# Lipids of the olfactory bulb in 3-week-old C57BL/6N mice (positive-mode LC-MS) (1 to 249 of 498)

Olfactory bulbs were dissected from weaning-age (3-week-old) male and female C57BL/6NCrl mice after the animals were perfused with saline to clear blood from the brain. Lipids were extracted with methanol and methyl tert-butyl ether and measured by reversed-phase liquid chromatography–mass spectrometry in positive ion mode, which favours choline-containing lipids such as phosphatidylcholine (PC) and sphingomyelin (SM). At this age the mouse brain is still actively laying down myelin.

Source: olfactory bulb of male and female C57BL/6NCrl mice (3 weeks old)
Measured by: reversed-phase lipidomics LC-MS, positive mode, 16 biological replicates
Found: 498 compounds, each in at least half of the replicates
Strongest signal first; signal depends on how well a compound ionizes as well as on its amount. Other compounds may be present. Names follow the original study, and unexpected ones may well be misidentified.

PC 16:0_16:0
PC 18:0_20:4
PC 16:0_22:6
PC 16:0_18:0
PC 16:0_16:1
PC 18:1_22:6
PC 14:0_16:0
SM 18:1;O2/18:0
PC 18:1_20:4
PC 18:0_22:6
PC 18:1_18:1
PE 38:6
PC 16:0_22:4
PC 16:0_20:3
PE P-36:4 or PE O-36:5
PC 18:0_22:4
PC O-34:1 or PC P-34:0
SM 18:1;O2/16:0
PE 36:4
PC 18:1_18:2
PE P-18:1_20:3 or PE O-18:2_20:3
PC O-32:0
PC P-32:0 or PC O-32:1
PC 16:0_22:5
PC 36:1
PC 20:1_20:4
PE P-18:1_16:0 or PE O-18:2_16:0
PC 17:0_18:1
PC 15:0_16:0
PC 16:0_17:1
Cer 18:1;O2/18:0
LPC 16:0
PC 38:2
PC 18:1_20:1
PC 20:4_22:6
PC 38:3
PE O-39:5 or PE P-39:4
PC 18:1_20:3
Cholesterol
PE O-18:1_22:4 or PE P-18:0_22:4
PC 16:1_20:4
PS 18:0_22:4
GlcCer 42:1;O2
PI 40:6
PC 16:1_22:6
PC 18:0_22:5
PC P-38:6 or PC O-38:7
Cer 18:2;O2/18:0
PC 18:0_18:0
PC 20:2_20:4
PC O-36:4 or PC P-36:3
PC 16:0_24:4
PC 17:0_20:4
PE O-38:6 or PE P-38:5
PE O-40:10 or PE P-40:9
PC 20:4_20:4
PC 38:4
PI 34:0
PC 18:2_20:4
PE O-37:2 or PE P-37:1
PC 42:7
SM 42:2;O2
PC O-34:0
PC 22:6_22:6
CE 22:6
PE 16:0_22:5
DG 34:1
LPC 18:1
TG 16:0_16:0_18:1
PI 38:4
PC 16:0_18:3
PC O-32:1 or PC P-32:0
TG 14:0_16:0_18:0
PC 36:0
PE P-36:3 or PE O-36:4
PC 36:5
PC 18:0_20:3
TG 16:0_16:0_22:6
PC O-38:5 or PC P-38:4
PC 14:0_16:1
PC 17:0_22:6
DG 16:0_22:6
PC 36:2
PC 14:0_20:4
PC O-30:0
SM 36:2;O3
PE 18:0_20:3
PC 32:2
SM 34:0;O2
PS 38:6
TG 16:0_18:1_22:6
PC 20:0_20:4
PE 18:1_18:2
PC 38:5
TG 50:0
SHexCer 18:1;O2/22:1;O
TG 16:0_18:0_22:6
PC 18:0_24:4
PC 42:6
TG 16:0_18:0_18:1
DG 18:1_20:4
HexCer 18:1;O2/26:5
PC 16:0_17:0
Cer 18:1;O2/16:0
PC 17:1_18:1
HexCer 18:0;O2/22:0
PE P-18:1_22:5 or PE O-18:2_22:5
PC O-40:7 or PC P-40:6
PE P-18:1_20:2 or PE O-18:2_20:2
TG 16:0_18:1_18:1
PC 14:0_14:0
PE 44:12
PC O-34:2 or PC P-34:1
PC 18:2_18:2
PC 35:2
DG 18:0_18:1
PC 22:1_20:4
PC 18:0_24:6
PE 16:1_18:1
PI-Cer d35:0;O
Cer 42:1;O2
TG 16:0_22:6_22:6
PE O-18:2_20:4 or PE P-18:1_20:4
HexCer 18:0;O3/21:1;O
PG 18:2_18:2
SM 38:0;O3
PC P-38:4 or PC O-38:5
PS 38:5
TG 16:0_18:0_20:4
PC 14:0_22:6
PE 42:7
DG 16:0_20:4
CE 18:1
CE 20:4
PE P-20:0_20:4 or PE O-20:1_20:4
PE 42:10
PC 44:8
DG 16:0_18:1
Cer 18:1;O2/24:1
PC 42:5
PC 38:1
Cer 20:1;O2/18:0
PC 40:7
PC O-39:7 or PC P-39:6
PC 32:0
PC 33:1
PC 46:10
PC 42:9
PC P-38:5 or PC O-38:6
PC 37:7
Cer 40:1;O2
PE 18:1_20:3
TG 16:0_18:1_20:4
SM 36:1;O2
CAR 18:0
PC 37:2
PE 16:1_22:6
LPE 18:0
LPC 20:4
PC 36:4
TG 16:0_18:1_18:2
PE 16:0_20:3
PC 34:3
PE O-42:9 or PE P-42:8
DG 18:0_18:2
PE 17:0_20:4
PC 40:5
PE P-16:0_24:4 or PE O-16:1_24:4
PC O-38:4 or PC P-38:3
PE 16:1_20:4
PC 35:0
PS 40:7
TG 16:0_16:1_18:1
DG 18:0_22:6
PC O-40:9 or PC P-40:8
PE O-37:1 or PE P-37:0
TG 16:0_20:4_22:6
PC P-34:2 or PC O-34:3
TG 18:0_18:1_20:4
PC 37:4
PE P-16:0_16:1
DG 34:2
TG 16:0_16:0_20:4
PC 32:3
TG 14:0_16:0_18:1
PC 16:0_9:0;CHO
PC O-36:0
PE O-33:1 or PE P-33:0
PE O-35:2 or PE P-35:1
BMP 22:6_22:6
LPC 22:6
PC 37:0
PE 40:7
PC 35:7
TG 18:0_18:1_18:2
PE P-18:0_24:5 or PE O-18:1_24:5
PE 40:6
TG 18:0_18:0_20:4
PC O-40:11 or PC P-40:10
HexCer 18:1;O2/16:0
TG 18:0_18:1_22:6
Sphingosine
PC 41:3
PC 39:4
CAR 20:4
DG 16:0_16:0
SM 40:0;O3
TG 18:0_18:1_18:1
PC 39:5
PI 40:4
HexCer 37:0;O3
SHexCer d36:2
PE O-40:5 or PE P-40:4
PC 44:9
PC 40:3
PC 34:0
LPE 16:0
HexCer 18:1;O2/18:0
TG 16:0_18:2_22:6
PE P-38:5 or PE O-38:6
DG 18:0_18:0
TG 16:0_18:0_20:1
PC 41:6
PE 42:9
PC P-40:7 or PC O-40:8
TG 56:7
TG 18:1_18:1_18:2
TG 14:0_16:0_18:2
Cer 41:1;O2
TG 18:1_18:1_22:6
LPC 17:0
PC 15:0_18:2
DG 18:1_18:1
PE 19:0_18:1
TG 16:0_22:4_22:6
PC 31:1
SM 34:1;O3
TG 18:0_20:4_20:4
TG 18:1_18:2_18:2
TG 16:0_18:2_18:2
DG 18:1_18:2
PC 40:4
CE 18:2
TG 46:1
CE 20:3
TG 18:1_20:4_22:6
SM 40:4;O3
SM 42:0;O3
PC O-40:5 or PC P-40:4

Phosphatidylcholines dominate the list, led by dipalmitoyl PC 16:0_16:0 and by species carrying arachidonic (20:4) or docosahexaenoic (22:6) acid, the polyunsaturated fatty acids typical of neural membranes. Myelin glycosphingolipids such as hexosylceramides and sulfatides rank low, consistent with a region that holds little myelin at this age. Positive-mode detection under-represents phosphatidylethanolamine and anionic lipids such as phosphatidylserine and phosphatidylinositol.